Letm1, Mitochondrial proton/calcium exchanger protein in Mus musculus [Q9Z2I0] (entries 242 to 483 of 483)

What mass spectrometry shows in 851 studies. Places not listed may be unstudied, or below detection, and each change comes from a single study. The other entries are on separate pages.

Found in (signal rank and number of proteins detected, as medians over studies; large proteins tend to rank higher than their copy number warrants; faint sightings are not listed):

* muscle stem cells	no. 1600 of 5900 (2 studies, 690 to 2600)
* Paneth cells	no. 1400 of 4600 (1 study)
* cortical GFP-negative cells	no. 1400 of 3900 (2 studies, 1200 to 1500)
* testis	no. 1600 of 5200 (9 studies, middle half 840 to 1800)
* glomerulus	no. 1400 of 4200 (5 studies, 400 to 1800)
* BV-2 cells	no. 1700 of 6200 (3 studies, 1600 to 2400)
* Paneth cells (Mus musculus with Salmonella enterica)	no. 1500 of 4600 (1 study)
* subcutaneous adipose tissue	no. 1700 of 6200 (2 studies, 880 to 2600)
* RIL-175 cells	no. 950 of 1900 (1 study)
* MEF cells	no. 1600 of 5100 (1 study)
* visceral adipose tissue	no. 1800 of 6300 (2 studies, 960 to 2500)
* IMG microglial cells	no. 2000 of 7700 (2 studies, 1700 to 2200)
* CGR8 cells	no. 1700 of 6000 (1 study)
* head	no. 1700 of 5800 (1 study)
* AML12 cells	no. 1400 of 4100 (3 studies, 590 to 1600)
* sciatic nerve	no. 1800 of 6400 (5 studies, 1400 to 2500)
* MPC3 cells	no. 1200 of 2500 (1 study)
* Pfa1 embryonic fibroblasts	no. 1200 of 2800 (1 study)
* mIMCD-3 cells	no. 1600 of 5100 (2 studies, 1400 to 1900)
* anterior presomitic mesoderm	no. 2000 of 7500 (1 study)
* cardiac endothelial cells	no. 1100 of 2100 (1 study)
* neural stem cells	no. 1500 of 4000 (3 studies, 1300 to 2000)
* C2C12 cells	no. 1800 of 6100 (2 studies, 1400 to 2200)
* embryonic stem cells	no. 1700 of 5000 (24 studies, middle half 1300 to 2100)
* pericytes	no. 1700 of 5000 (1 study)
* hippocampal graft (Homo sapiens with Mus musculus)	no. 2100 of 7600 (1 study)
* T-cell blasts	no. 1600 of 4100 (1 study)
* Th17 cells	no. 1600 of 4600 (2 studies, 1300 to 2000)
* cortical thymic epithelial cells	no. 1300 of 2900 (1 study)
* RAW264.7 cells (Mus musculus with Streptococcus suis)	no. 1300 of 2800 (1 study)
* bone marrow-derived macrophages (Mus musculus with Mycobacterium avium)	no. 1200 of 2100 (1 study)
* somites	no. 2200 of 7500 (1 study)
* skin	no. 1300 of 2600 (3 studies, 1100 to 2400)
* fetal liver HSPCs	no. 1600 of 3800 (1 study)
* round spermatids	no. 2000 of 6100 (2 studies, 1400 to 2600)
* pancreatic cancer organoids	no. 1800 of 5100 (1 study)
* abscess interface (Mus musculus with Staphylococcus aureus)	no. 1200 of 2200 (1 study)
* spinal cord stem cell cultures	no. 1800 of 4900 (1 study)
* cultured microglia	no. 2200 of 7000 (1 study)
* pre-B cells	no. 1400 of 3000 (2 studies, 1200 to 1600)
* muscle satellite cells	no. 1300 of 2700 (1 study)
* reprogrammed hepatocytes	no. 1600 of 3800 (1 study)
* pluripotent stem cells	no. 2200 of 7000 (1 study)
* activated T cells	no. 1200 of 2300 (1 study)
* C2C12 myotubes	no. 1600 of 3700 (4 studies, 510 to 2500)
* neuroblastoma tumor	no. 2400 of 8200 (2 studies, 1900 to 2900)
* Ba/F3 cells	no. 1800 of 4900 (3 studies, 1700 to 2100)
* posterior presomitic mesoderm	no. 2300 of 7400 (1 study)
* pelvis	no. 2100 of 6100 (1 study)
* peritoneal macrophages	no. 2200 of 6800 (1 study)
* lineage-negative bone marrow cells	no. 1700 of 4000 (1 study)
* cardiac outflow tract	no. 2100 of 6200 (1 study)
* granulosa cells	no. 1500 of 3200 (1 study)
* renal proximal tubule cells	no. 1200 of 2000 (1 study)
* lens	no. 1500 of 3200 (1 study)
* inhibitory forebrain neurons	no. 1700 of 3800 (1 study)
* forearm bone	no. 2200 of 6400 (1 study)
* type II pneumocytes	no. 1100 of 1600 (1 study)
* reticulocytes	no. 1200 of 2000 (1 study)
* femur	no. 2200 of 6200 (1 study)
* immortalized bone marrow-derived macrophages	no. 2000 of 5100 (3 studies, 1600 to 2200)
* neocortex	no. 2000 of 5100 (1 study)
* bone marrow neutrophils	no. 1800 of 4000 (3 studies, 1700 to 2300)
* lung tumor-derived cells	no. 1200 of 1800 (1 study)
* small cell lung cancer cells	no. 2200 of 5700 (1 study)
* bone marrow	no. 2300 of 6200 (3 studies, 1600 to 2900)
* calvarial osteoblasts	no. 2000 of 4800 (1 study)
* calvaria	no. 2000 of 4600 (1 study)
* Hoxb8-FL cells	no. 1500 of 2600 (1 study)
* BMA3.1A7 cells	no. 2200 of 5500 (1 study)
* lung neutrophils	no. 1900 of 4000 (2 studies, 1800 to 2000)
* spleen T cells	no. 1800 of 3300 (1 study)
* prostate	no. 1800 of 3100 (2 studies, 1700 to 1800)
* Hepa 1-6 cells	no. 2600 of 6100 (2 studies, 2300 to 2800)
* iKras PDAC cells	no. 2400 of 5100 (1 study)
* retinal progenitor cells	no. 2300 of 4700 (1 study)
* skin fibroblasts	no. 2600 of 5400 (1 study)
* mast cells	no. 3000 of 6600 (1 study)
* synovial fluid cells	no. 2200 of 3100 (1 study)
* mammary xenograft tumor (Homo sapiens with Mus musculus)	no. 3900 of 8100 (1 study)
* pancreatic epithelial cells	no. 3200 of 5400 (1 study)
* retina	no. 4200 of 7300 (3 studies, 3200 to 4900)

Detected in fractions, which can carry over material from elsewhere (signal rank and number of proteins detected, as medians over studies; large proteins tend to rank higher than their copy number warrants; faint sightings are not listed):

* hippocampus, autophagic vesicles	no. 51 of 1800 (1 study)
* kidney, integral membranes	no. 77 of 1700 (1 study)
* brown adipocytes, mitochondria	no. 110 of 3200 (1 study)
* heart, integral membranes	no. 68 of 1100 (1 study)
* prefrontal cortex, synaptic membranes	no. 120 of 3100 (1 study)
* brown adipose tissue, mitochondria	no. 75 of 1100 (7 studies, 31 to 130)
* skeletal muscle, integral membranes	no. 82 of 1100 (1 study)
* forebrain, integral membranes	no. 110 of 1900 (1 study)
* lung, integral membranes	no. 120 of 2200 (1 study)
* intestine, integral membranes	no. 120 of 1900 (1 study)
* heart, membranes	no. 180 of 3800 (2 studies, 140 to 210)
* hippocampus, synaptic membranes	no. 160 of 2900 (1 study)
* cerebral cortex, synaptoneurosomes	no. 210 of 5500 (2 studies, 200 to 230)
* brain, synaptic vesicles	no. 170 of 3100 (1 study)
* intestinal organoids, mitochondria	no. 160 of 2700 (1 study)
* kidney, extracted fraction	no. 160 of 2300 (1 study)
* striatum, synaptosomes	no. 330 of 7800 (1 study)
* urinary bladder, integral membranes	no. 160 of 1800 (1 study)
* gastrocnemius muscle, soluble fraction	no. 270 of 4300 (1 study)
* brain, mitochondria	no. 210 of 2400 (3 studies, 140 to 220)
* striatum, synaptic mitochondria	no. 140 of 1000 (1 study)
* brain, membranes	no. 280 of 3900 (3 studies, 210 to 400)
* kidney, mitochondria	no. 160 of 1100 (2 studies, 130 to 190)
* cerebellum, synaptic membranes	no. 260 of 3000 (1 study)
* heart left ventricle, soluble fraction	no. 290 of 3800 (1 study)
* cerebral cortex, synaptosomes	no. 390 of 6400 (2 studies, 200 to 570)
* brain, synaptosomes	no. 210 of 1800 (1 study)
* hippocampus, synaptosomes	no. 320 of 3900 (6 studies, 29 to 560)
* hippocampus, FACS-sorted mossy fiber synaptosomes	no. 250 of 2400 (1 study)
* skeletal muscle, mitochondria	no. 150 of 800 (2 studies, 140 to 160)
* kidney tubular epithelial cells, mitochondria	no. 200 of 1400 (1 study)
* striatum, synaptic membranes	no. 280 of 2700 (2 studies, 140 to 420)
* heart, mitochondria	no. 180 of 990 (12 studies, middle half 170 to 190)
* primary hepatocytes, insoluble fraction	no. 290 of 2200 (1 study)
* bone marrow, membranes	no. 570 of 8500 (1 study)
* synaptosomes	no. 300 of 2300 (2 studies, 300 to 310)
* cerebral cortex, synaptic membranes	no. 210 of 1100 (1 study)
* brain, synaptoneurosomes	no. 420 of 4300 (1 study)
* liver, mitochondria	no. 300 of 2000 (7 studies, 180 to 720)
* liver, cytoplasm	no. 550 of 6600 (1 study)
* striatum synaptosomes, synaptosomes	no. 360 of 2500 (1 study)
* spleen, integral membranes	no. 340 of 2200 (1 study)
* striatum, crude synaptosomes	no. 220 of 830 (1 study)
* hippocampus, P2 membrane fraction	no. 460 of 2900 (1 study)
* brain, myelin	no. 360 of 1600 (1 study)
* brain and spinal cord, myelin	no. 630 of 4400 (1 study)
* spinal cord, insoluble fraction	no. 670 of 3800 (1 study)
* inferior colliculus, synaptosome-enriched P2 fraction	no. 780 of 4700 (1 study)
* primary myoblasts, cytoplasm	no. 710 of 3800 (1 study)
* mesothelial cells, membranes	no. 890 of 6000 (1 study)
* cortical neuron soma, soma	no. 900 of 5800 (1 study)
* small intestinal epithelial cells, membranes	no. 980 of 6400 (1 study)
* liver, nuclear extract	no. 990 of 6500 (1 study)
* GT1-7 cells, light organelle pellet	no. 740 of 3500 (1 study)
* embryonic fibroblasts, membranes	no. 820 of 3700 (1 study)
* GT1-7 cells, mitochondria	no. 820 of 3400 (1 study)
* brain microvessels, microvascular fragments	no. 1400 of 9100 (1 study)
* frontal cortex, synaptosomes	no. 850 of 3000 (1 study)
* liver, membranes	no. 920 of 3500 (1 study)
* cortical neuron neurites, neurites	no. 1100 of 4500 (1 study)
* pancreas, soluble fraction	no. 1000 of 4000 (1 study)
* embryonic stem cells, nuclear extract	no. 1000 of 3800 (1 study)
* C2C12 cells, cytoplasm	no. 1400 of 6900 (1 study)
* kidney, nuclear extract	no. 1500 of 7200 (1 study)
* embryonic stem cells, nucleus	no. 1500 of 6700 (1 study)
* gonadal white adipocytes, culture medium	no. 1500 of 6900 (1 study)
* lung, nuclear extract	no. 1800 of 7400 (1 study)
* cerebral cortex, cytosol	no. 2100 of 8200 (1 study)

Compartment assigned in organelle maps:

* mitochondrion	cortical neurons, primary neurons, kidney, liver, tibialis anterior muscle, E14TG2a cells, RAW264.7 cells

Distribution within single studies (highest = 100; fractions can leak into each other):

* brown adipose tissue mitochondria 100, kidney mitochondria 78, heart mitochondria 35, liver mitochondria 24
* right ventricle 100, left ventricle 99, left atrium 51, right atrium 48
* kidney 100, lung 17, spleen 13, thymus 9
* brain 100, stomach 70, large intestine 63, kidney 56, down to bone marrow 21
* dorsal spinal cord 100, paw skin 60, dorsal root ganglion 58, sciatic nerve 40
* fractions of neural stem cells: nucleus 100, whole 79, cytosol 36
* fractions of 4T1 cells: motile vesicles 100, blebbisomes 58, 2800 g pellet 41, large extracellular vesicles 7, down to small extracellular vesicles 1

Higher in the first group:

* aorta segments of adult male Ldlr-/- mice; angiotensin II infusion vs saline: 2.2-fold (n=48)
* biceps femoris muscle of young mice; voluntary wheel running vs sedentary, male mice at ZT4: 1.5-fold (n=3)
* brain of C57BL/6J mice; 4 weeks vs 1 week of age: 2.1-fold (n=9)
* crude mitochondrial fraction from brown adipose tissue of adult mice; cold (6 °C) for 7 days vs thermoneutrality (30 °C): 1.7-fold (n=3)
* brown adipose tissue of adult mice; germline Ucp1 knockout vs wild type: 1.4-fold (n=8)
* gastrocnemius muscle of adult male mice; COX10 knockout vs wild type: 2-fold (n=3)
* ultrapure mitochondria isolated from hearts of 17-week-old mice; Ssbp1 knockout vs control: 1.8-fold (n=5)
* hearts of C57BL/6J mice; Ant1 knockout vs wild type: 2.1-fold (n=3)
* mini-gut organoids grown from mouse Lgr5+ intestinal stem cells in Matrigel; differentiated enterocyte-like state (Wnt inhibition with IWP-2) vs crypt-like state (Wnt stimulation with CHIR99021): 1.6-fold (n=3)
* mini-gut organoids grown in Matrigel from mouse Lgr5+ intestinal stem cells; differentiated (Wnt inhibition, IWP-2) vs crypt-like (Wnt stimulation, CHIR99021): 1.6-fold (n=3)
* kidney of C57BL/6J mice; 4 weeks vs 1 week of age: 3.4-fold (n=10)
* leukemia stem cell-enriched GFP+Kit+ bone marrow cells from mice transplanted with LSK cells transduced with an oncogene; AML1-ETO-driven vs MLL-AF9-driven leukemia: 1.8-fold (n=4)
* liver of male C57BL/6 mice; NPLC0393 vs no NPLC0393, both with CCl4: 1.4-fold (n=3)
* ultrapure mitochondria isolated from liver of adult male C57BL/6N mice on a high-fat diet; IMT vs vehicle, both on a high-fat diet: 1.7-fold (n=3)
* liver of C57BL/6J mice; 4 weeks vs 1 week of age: 3.3-fold (n=10)
* liver of mice; advanced NASH (fibrotic) vs normal: 2.5-fold (n=8)
* liver of mice; liver-specific Lonp1 knockout vs wild type: 1.6-fold (n=3)
* liver of male C57BL/6J mice; cold (5 °C) vs thermoneutral (30 °C), 3 weeks: 1.5-fold (n=8)
* mouse embryonic fibroblast (MEF) cells; osmotic stress (sucrose 450 mosm/L, 24 h) vs control medium, both mock transfected: 1.7-fold (n=5)
* neocortex lysate of CD-1 mice; E15.5 vs E14: 1.7-fold (n=3)
* primary hepatocytes isolated from liver of adult male C57BL/6NTac mice and 2D-cultured vs liver of adult male C57BL/6NTac mice; 24 h 2D culture of primary hepatocytes vs whole liver: 2.4-fold (n=8)
* sorted male germ cells from mouse testis; zygotene vs leptotene spermatocytes: 1.6-fold (n=3)
* subcutaneous white adipose tissue of male C57BL/6J mice; cold (5 °C) vs thermoneutral (30 °C), 3 weeks: 5.3-fold (n=5)
* white adipose tissue of mice; 5% protein vs 20% protein diet, both high-carbohydrate, wild type: 2.1-fold (n=4)

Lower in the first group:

* 3T3-L1 adipocytes differentiated in culture; Lactobacillus reuteri lysate vs untreated, day 8 of differentiation: 1.7-fold (n=4)
* B cells purified from lymph nodes of adult C57BL/6 mice; anti-CD40 + IL-4 (40 h) vs naive: 1.5-fold (n=3)
* B cells purified from lymph nodes of adult C57BL/6 mice; anti-IgM + IL-4 (40 h) vs naive: 1.6-fold (n=3)
* CD8+ T cells from wild-type mice; CD3/CD28 stimulation for 48 h vs not stimulated, Foxk1 knockout: 1.7-fold (n=4)
* decellularized extracellular matrix of colon from mice; DSS colitis day 10 vs healthy: 2-fold (n=5)
* EpCAM+ colonic epithelial cells sorted from distal colon of C57BL/6 mice; wild-type C. rodentium-attached cells (6 dpi) vs uninfected: 1.6-fold (n=3)
* EpCAM+ colonic epithelial cells sorted from distal colon of C57BL/6 mice; CRM12 C. rodentium-attached cells (6 dpi) vs uninfected: 1.4-fold (n=3)
* in vitro activated cytotoxic T lymphocytes from mouse, maintained in IL-2; Usp30 knockout vs wild type, IL-2 maintained: 4.1-fold (n=4)
* in vitro activated cytotoxic T lymphocytes from mouse, maintained in IL-2; Usp30 knockout vs wild type, both restimulated with anti-CD3 for 4.5 h: 4.7-fold (n=4)
* in vitro activated cytotoxic T lymphocytes from mouse, maintained in IL-2; Usp30 knockout vs wild type, both restimulated with anti-CD3 for 4.5 h plus cycloheximide: 5.3-fold (n=4)
* epididymal visceral white adipose tissue of mice; 4 weeks high-fat diet then 4 weeks chow vs 8 weeks regular chow: 1.9-fold (n=5)
* medium conditioned for 24 h by gonadal white adipose tissue adipocytes from high-fat-diet-fed mice; medium from Atg7 knockout adipocytes vs medium from wild type adipocytes, both on high-fat diet: 1.7-fold (n=4)
* heart tissue of mice; heterozygous Chchd10 mutant knock-in vs wild type: 1.7-fold (n=4)
* NP-40 soluble fraction of left ventricles of 14-17 week old mice; Rbm20 P635L knock-in vs wild type: 1.8-fold (n=6)
* NP-40 soluble fraction of left ventricles of 14-17 week old mice; Rbm20 R636Q knock-in vs wild type: 1.7-fold (n=6)
* kidney of adult mice; unilateral ureteral obstruction vs sham operation: 5-fold (n=5)
* liver of C57BL/6N-background mice; Apc/Smad4 intestinal cancer cachexia vs wild-type littermates, females: 1.4-fold (n=2)
* liver of BALB/c nude mice; SEKI melanoma xenograft cachexia vs tumour-free controls, females: 1.4-fold (n=2)
* liver of BALB/c nude mice; SEKI melanoma xenograft cachexia vs tumour-free controls, males: 1.3-fold (n=2)
* liver of male C57BL/6 mice; CCl4 vs olive oil control: 1.5-fold (n=3)
* liver of adult C57BL/6 mice; NRF1 knockout vs control: 2.2-fold (n=12)
* peptidisc membrane protein library from liver of mice; high-fat diet with ethanol in drinking water vs untreated: 9.9-fold (n=3)
* mouse NIH-3T3 fibroblasts; valinomycin vs vehicle: 2.1-fold (n=3)
* mouse NIH-3T3 fibroblasts; valinomycin with oleic acid vs valinomycin alone: 2.4-fold (n=3)
* phagosomes isolated from RAW264.7 mouse macrophages; IFN-γ activation vs resting: 2.5-fold (n=3)

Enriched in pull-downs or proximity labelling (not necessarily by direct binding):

* immunoprecipitates from the cytoplasmic fraction of mouse B16 melanoma cells; anti-EZH2 pull-down vs IgG control: quantified only in EZH2 IP (n=3)
* APEX2 proximity-labelling streptavidin pull-downs from mouse C2C12 myoblasts; Twinkle-APEX2 vs empty vector: quantified only in Twinkle-APEX2 (n=3)
* APEX2 proximity-labelling streptavidin pull-downs from mouse C2C12 myoblasts; Twinkle-K320E-APEX2 vs empty vector: quantified only in K320E-APEX2 (n=3)
* anti-AP-2α pull-downs from embryonic mouse telencephalon (cortex) lysates vs anti-IgG pull-downs from embryonic mouse telencephalon (cortex) lysates; AP-2α pull-down vs control IgG: quantified only in AP-2α pull-down (n=5)
* anti-DBT immunoprecipitates from heart lysates of mice; DBT antibody IP vs IgG IP, wild-type mice: quantified only in DBT IP WT (n=3)
* streptavidin pull-downs of mitochondrial proximity-labeled proteins from dissociated kidney cells of healthy C57BL/6 mice; photocatalyst CAT-S labeling vs no-catalyst control: 3.4-fold (n=3)
* chromatin immunoprecipitates from formaldehyde-crosslinked lung of C57BL/6N mice; CLOCK pull-down vs IgG control, ZT7: quantified only in CLOCK ZT7 (n=3)
* streptavidin pull-downs from mouse N2a cells stably expressing myc-APEX2-CCNF; APEX2-CCNF biotinylation with biotin-phenol vs without biotin-phenol: quantified only in with biotin-phenol (n=3)
* streptavidin pull-downs of TurboID-biotinylated proteins from mouse N2a neuroblastoma cells stably expressing TurboID, labelled with 50 µM biotin for 30 min; BIN1 isoform 1-TurboID vs cytosolic TurboID proximity labeling: 3.9-fold (n=3)
* antibody-guided proximity-labeling pull-downs from mouse RAW264.7 macrophage cells; SSBP1 antibody vs PABPC1 antibody: 3-fold (n=3)

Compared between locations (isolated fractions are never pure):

* extracellular vesicles from mouse 4T1 breast cancer cells; MoVes vs small EVs: 300-fold higher (n=3)
* extracellular vesicles from mouse 4T1 breast cancer cells; MoVes vs large EVs: 12-fold higher (n=3)
* Mus musculus brain; MDVs vs parental mitochondria, PINK1 wild-type: 2.5-fold lower (n=3)
* Mus musculus synaptic membranes; cerebellum vs hippocampus, males: 1.5-fold lower (n=4)
* Mus musculus; dorsal spinal cord vs dorsal root ganglia: 1.7-fold higher (n=6)
* Mus musculus mitochondria; heart vs brown adipose tissue: 2.7-fold lower (n=5)
* Mus musculus; villi vs crypts, both pair-fed: 1.7-fold higher (n=7)
* Mus musculus mitochondria; kidney vs liver: 3.4-fold higher (n=5)
* Mus musculus; kidney vs brain: 1.4-fold higher (n=2)
* Mus musculus; kidney vs brain: 1.3-fold higher (n=2)
* Mus musculus nuclear extract; kidney vs liver, ZT4: 1.8-fold lower (n=3)
* heart tissue of mice; left atrium vs left ventricle: 1.9-fold lower (n=3)
* Mus musculus; liver vs brain: 1.5-fold higher (n=2)
* Mus musculus; lung vs kidney: 6.5-fold lower (n=3)
* Mus musculus membranes; lung vs liver: 1.7-fold lower (n=3)
* Mus musculus nuclear extract; lung vs liver, ZT10: 2-fold lower (n=3)
* mouse neural stem cells; nucleus vs cytosol: 2.5-fold higher (n=4)
* heart tissue of mice; right atrium vs right ventricle: 2.1-fold lower (n=3)
* myosin-heavy-chain-immunolabeled, laser-microdissected skeletal muscle fibers from soleus and tibialis anterior of wild-type mice; type IIx vs type I fibers: 1.7-fold higher (n=13)
* myosin-heavy-chain-immunolabeled, laser-microdissected skeletal muscle fibers from soleus and tibialis anterior of wild-type mice; type IIx vs type IIb fibers: 2-fold higher (n=13)
* Mus musculus; epithelial cell-enriched fraction vs whole jejunum tissue: 2.2-fold higher (n=9)
* Mus musculus T-cell blasts; exosomes vs parental cell lysate: 110-fold lower (n=3)
* Mus musculus T-cell blasts; TIS vs parental cell lysate: 13-fold lower (n=3)
* soleus muscle of mice, dissected into parts; tendon vs central muscle: 2-fold lower (n=4)
* Mus musculus; thymus vs spleen: 1.7-fold lower (n=3)